Title: Roundabout homolog 1 (Robo1), Rattus norvegicus

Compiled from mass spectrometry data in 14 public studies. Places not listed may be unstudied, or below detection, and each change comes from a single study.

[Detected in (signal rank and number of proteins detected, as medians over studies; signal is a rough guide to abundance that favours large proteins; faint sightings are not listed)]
spinal cord [rank 2400 of 6600 (3 studies, 2000 to 4000)]
hippocampus [rank 2800 of 6800 (4 studies, 2300 to 3000)]
cortical neurons [rank 2400 of 4700 (1 study)]
bone marrow mesenchymal stromal cells [rank 3200 of 7300 (1 study)]
lateral septum [rank 2500 of 3800 (1 study)]
neurointermediate lobe of pituitary [rank 4100 of 7800 (1 study)]
heart primordium [rank 4000 of 7200 (1 study)]
frontal cortex [rank 4200 of 6700 (1 study)]

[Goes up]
3D spheroid culture vs 2D monolayer culture [primary cells from DMBA-induced mammary tumours of female Wistar rats, expanded in culture]: 1.8× (n=5)

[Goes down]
NHE6 knockout vs wild type [hippocampus of 8.5-month-old male rats]: 1.3× (n=7)